# Proteins in root dentine of modern human teeth

Dentine from the roots of modern human teeth was demineralised in dilute hydrochloric acid, and the released proteins were digested with trypsin and identified by LC-MS/MS. These modern teeth were analysed as a reference alongside archaeological teeth from the 15th to 18th centuries, to study how proteins are distributed and preserved in mineralised tooth tissue. Dentine is a mineralised collagenous matrix, so its protein content is expected to resemble that of bone.

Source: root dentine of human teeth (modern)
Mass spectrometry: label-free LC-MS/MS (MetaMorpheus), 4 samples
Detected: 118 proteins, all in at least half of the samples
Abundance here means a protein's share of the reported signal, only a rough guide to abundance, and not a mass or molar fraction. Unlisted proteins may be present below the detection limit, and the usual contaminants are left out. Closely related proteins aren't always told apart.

rank	gene	accession	protein	share (ppm)	seen in
1	COL1A1	P02452	Collagen alpha-1(I) chain	390000	4/4
2	COL3A1	P02461	Collagen alpha-1(III) chain	270000	4/4
3	COL1A2	P08123	Collagen alpha-2(I) chain	220000	4/4
4	ALB	P02768	Albumin	48000	4/4
5	VIM	P08670	Vimentin	13000	4/4
6	HBB	P68871	Hemoglobin subunit beta	6200	4/4
7	AHSG	P02765	Alpha-2-HS-glycoprotein	4800	4/4
8	MGP	P08493	Matrix Gla protein	4600	4/4
9	COL5A2	P05997	Collagen alpha-2(V) chain	3000	4/4
10	HBA1	P69905	Hemoglobin subunit alpha	2600	4/4
11	COL5A1	P20908	Collagen alpha-1(V) chain	2000	4/4
12	F2	E9PIT3	Activation peptide fragment 1	1500	4/4
13	BGN	P21810	Biglycan	1200	4/4
14	COL11A2	A0A0C4DFS1	Collagen alpha-2(XI) chain	1200	4/4
15	DPT	Q07507	Dermatopontin	1100	4/4
16	LUM	P51884	Lumican	1100	4/4
17	LMNA	A0A6Q8PFJ0	Prelamin-A/C	880	4/4
18	VTN	P04004	Vitronectin	820	4/4
19	D6R9C5	D6R9C5	Osteopontin	820	4/4
20	SERPINF1	P36955	Pigment epithelium-derived factor	700	4/4
21	hCG_2039566	A0A0U1RR32	Histone H2A	700	4/4
22	CALM1	P0DP23	Calmodulin-1	600	4/4
23	TUBB	P07437	Tubulin beta chain	530	4/4
24	COL7A1	Q02388	Collagen alpha-1(VII) chain	520	4/4
25	COL6A3	P12111	Collagen alpha-3(VI) chain	500	4/4
26	A0A024R6I7	A0A024R6I7	Alpha-1-antitrypsin	440	4/4
27	LGALS1	P09382	Galectin-1	420	4/4
28	OMD	Q99983	Osteomodulin	380	4/4
29	COL12A1	D6RGG3	Collagen alpha-1(XII) chain	310	4/4
30	H2BK1	A0A2R8Y619	Histone H2B type 2-K1	300	4/4
31	IGLL5	A0A0B4J231	Immunoglobulin lambda-like polypeptide 5	280	4/4
32	POSTN	Q15063	Periostin	260	4/4
33	MYL6	P60660	Myosin light polypeptide 6	250	4/4
34	IGF2	P01344	Insulin-like growth factor 2	210	4/4
35	IGKC	P01834	Immunoglobulin kappa constant	190	4/4
36	FBN1	P35555	Fibrillin-1	190	4/4
37	SPARC	P09486	SPARC	180	4/4
38	FGB	P02675	Fibrinogen beta chain	170	4/4
39	ANXA5	P08758	Annexin A5	170	4/4
40	FTL	P02792	Ferritin light chain	160	4/4
41	KNG1	P01042	Kininogen-1	160	4/4
42	OGN	P20774	Mimecan	150	4/4
43	TNC	J3QSU6	Tenascin	150	4/4
44	H4C1	P62805	Histone H4	140	4/4
45	TPM4	P67936	Tropomyosin alpha-4 chain	140	4/4
46	ANXA2	P07355	Annexin A2	140	4/4
47	SOD3	P08294	Extracellular superoxide dismutase [Cu-Zn]	120	4/4
48	TNN	Q9UQP3	Tenascin-N	120	4/4
49	OLFML3	B4DNG0	Olfactomedin-like protein 3	110	4/4
50	MMP20	O60882	Matrix metalloproteinase-20	110	4/4
51	ACTG1	P63261	Actin, cytoplasmic 2	110	3/4
52	MYL12A	J3QRS3	Myosin regulatory light chain 12A	100	4/4
53	COL22A1	Q8NFW1	Collagen alpha-1(XXII) chain	100	4/4
54	PPIA	C9J5S7	Peptidyl-prolyl cis-trans isomerase	100	4/4
55	VCAN	E9PF17	Versican core protein	96	2/4
56	THBS1	P07996	Thrombospondin-1	95	4/4
57	CLEC3B	E9PHK0	Tetranectin	92	4/4
58	F10	P00742	Coagulation factor X	92	4/4
59	COL11A1	P12107	Collagen alpha-1(XI) chain	89	4/4
60	EMILIN1	Q9Y6C2	EMILIN-1	85	4/4
61	KRT19	P08727	Keratin, type I cytoskeletal 19	82	3/4
62	LOX	B7ZAJ4	Lysyl oxidase homolog	81	4/4
63	SPP2	Q13103	Secreted phosphoprotein 24	76	4/4
64	TUBA1C	F5H5D3	Tubulin alpha chain	75	4/4
65	IGHG1	A0A0A0MS07	Immunoglobulin heavy constant gamma 1	74	4/4
66	DCN	F8VUF6	Decorin	74	4/4
67	H3-3A	A0A590UJJ6	Histone H3	74	3/4
68	FGG	C9JC84	Fibrinogen gamma chain	73	3/4
69	PROC	E7END6	Vitamin K-dependent protein C	70	4/4
70	GSN	A0A0A0MS51	Actin-depolymerizing factor	68	4/4
71	NES	P48681	Nestin	66	3/4
72	BGLAP	P02818	Osteocalcin	66	4/4
73	TTR	A0A087WT59	Transthyretin	65	4/4
74	TF	P02787	Serotransferrin	64	4/4
75	FMOD	A0A3B3IRN5	Fibromodulin	64	4/4
76	CHAD	O15335	Chondroadherin	61	4/4
77	C9	P02748	Complement component C9	60	4/4
78	APOA1	P02647	Apolipoprotein A-I	59	4/4
79	PCOLCE	Q15113	Procollagen C-endopeptidase enhancer 1	54	4/4
80	A0A087WUA0	A0A087WUA0	Fibrinopeptide A	49	3/4
81	OLFML1	Q6UWY5	Olfactomedin-like protein 1	49	3/4
82	FLNA	P21333	Filamin-A	47	4/4
83	HBD	P02042	Hemoglobin subunit delta	47	4/4
84	RPLP2	P05387	Large ribosomal subunit protein P2	46	3/4
85	COL6A1	P12109	Collagen alpha-1(VI) chain	46	4/4
86	TPM3	A0A087WWU8	Tropomyosin alpha-3 chain	45	4/4
87	S100A9	P06702	Protein S100-A9	39	4/4
88	PEX	H3BR66	72 kDa type IV collagenase	37	4/4
89	CLEC11A	Q9Y240	C-type lectin domain family 11 member A	34	4/4
90	APP	A0A0A0MRG2	Amyloid-beta A4 protein	34	4/4
91	GAPDH	E7EUT5	Glyceraldehyde-3-phosphate dehydrogenase	33	4/4
92	PDIA3	P30101	Protein disulfide-isomerase A3	33	4/4
93	CLU	H0YAS8	Clusterin	29	4/4
94	FN1	H0Y7Z1	Fibronectin	28	3/4
95	COL5A3	P25940	Collagen alpha-3(V) chain	27	4/4
96	IGF1	P05019	Insulin-like growth factor 1	23	3/4
97	TGFB1	A0A499FJK2	Transforming growth factor beta	23	4/4
98	ORM1	P02763	Alpha-1-acid glycoprotein 1	23	2/4
99	HBA2	G3V1N2	HCG1745306, isoform CRA_a	21	4/4
100	DBI	P07108	Acyl-CoA-binding protein	20	4/4
101	HSP90B1	A0A087WT78	Endoplasmin	19	4/4
102	HSPB1	A0A6Q8PF43	Heat shock protein beta-1	19	4/4
103	DSPP	Q9NZW4	Dentin sialophosphoprotein	19	2/4
104	HSPG2	P98160	Basement membrane-specific heparan sulfate proteoglycan core protein	18	3/4
105	CKAP4	Q07065	Cytoskeleton-associated protein 4	17	3/4
106	FBLN1	B1AHL2	Fibulin-1	17	2/4
107	SERPINC1	P01008	Antithrombin-III	16	3/4
108	S100A13	Q99584	Protein S100-A13	14	2/4
109	APOA4	P06727	Apolipoprotein A-IV	12	3/4
110	FBN2	D6RJI3	Fibrillin-2	11	2/4
111	A0A2R8Y7X9	A0A2R8Y7X9	GLOBIN domain-containing protein	9.6	2/4
112	ACTB	P60709	Actin, cytoplasmic 1	9.1	2/4
113	IGHG3	P01860	Immunoglobulin heavy constant gamma 3	7.7	3/4
114	TUBB4B	P68371	Tubulin beta-4B chain	7.6	4/4
115	COL6A2	P12110	Collagen alpha-2(VI) chain	7.3	2/4
116	KRT8	P05787	Keratin, type II cytoskeletal 8	6.2	2/4
117	TPM1	A0A0S2Z4G6	Tropomyosin 1 (Alpha), isoform CRA_o	1.6	2/4
118	LMNB1	E9PBF6	Lamin-B1	1.2	2/4

Type I collagen chains dominate, as expected for a collagen-based mineralised matrix, and type III collagen is also prominent, with type V collagen present at lower levels. Non-collagenous proteins that bind calcium phosphate mineral, including alpha-2-HS-glycoprotein (fetuin-A), matrix Gla protein and osteopontin, rank high together with the small leucine-rich proteoglycans biglycan, lumican and osteomodulin. Albumin, haemoglobin and coagulation factors most likely come from blood and serum held in the tooth and its pulp.